## Oryza sativa NADH dehydrogenase [ubiquinone] 1 alpha subcomplex subunit 13 (Os03g0192400)

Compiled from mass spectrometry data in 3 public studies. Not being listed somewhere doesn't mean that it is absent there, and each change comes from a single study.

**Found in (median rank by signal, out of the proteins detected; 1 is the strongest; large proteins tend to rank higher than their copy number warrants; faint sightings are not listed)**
seed — #1500 of 6000 (1 study)
leaf — #5100 of 7800 (3 studies, 1200 to 6100)

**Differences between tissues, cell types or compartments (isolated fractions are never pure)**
Oryza sativa; seed vs leaf: 5.4× higher (n=3)